rpsO – Small ribosomal subunit protein uS15 in Pseudomonas putida

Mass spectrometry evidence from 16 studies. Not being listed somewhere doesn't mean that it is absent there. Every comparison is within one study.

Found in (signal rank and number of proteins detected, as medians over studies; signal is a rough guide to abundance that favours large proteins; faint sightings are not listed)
cultured cells | no. 350 of 2000 (15 studies, middle half 260 to 430)

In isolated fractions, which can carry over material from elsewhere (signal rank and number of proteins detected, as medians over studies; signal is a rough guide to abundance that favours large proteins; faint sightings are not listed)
cultured cells, membranes | no. 650 of 2400 (1 study)

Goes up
p-coumarate added to D-alanine and L-malate vs D-alanine and L-malate alone [engineered Pseudomonas putida KT2440 strain grown in M9 minimal medium]: 1.5× (n=3)

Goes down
2-aminoethylphosphonate as sole phosphorus source vs low phosphate [membrane-enriched fraction of cultured Pseudomonas putida BIRD-1 ΔaepXVW mutant cells]: 3.6× (n=3)
CRISPRi of PP_0812, PP_0815 vs control strain [Pseudomonas putida KT2440 isoprenol-producing CRISPRi strains]: 1.5× (n=3)
CRISPRi of PP_0813, PP_0815, PP_1317 vs control strain [Pseudomonas putida KT2440 isoprenol-producing CRISPRi strains]: 1.6× (n=3)
CRISPRi PP_0368+PP_0751+PP_0812+PP_0815 vs control strain [Pseudomonas putida KT2440 CRISPRi strains engineered for isoprenol production]: 1.6× (n=3)
CRISPRi PP_0368+PP_0812+PP_0813+PP_0815 vs control strain [Pseudomonas putida KT2440 CRISPRi strains engineered for isoprenol production]: 1.6× (n=3)
CRISPRi PP_0368+PP_0812+PP_0815+PP_2136 vs control strain [Pseudomonas putida KT2440 CRISPRi strains engineered for isoprenol production]: 1.6× (n=3)
CRISPRi PP_0813+PP_0814+PP_0815 vs control strain [Pseudomonas putida KT2440 CRISPRi strains engineered for isoprenol production]: 1.6× (n=3)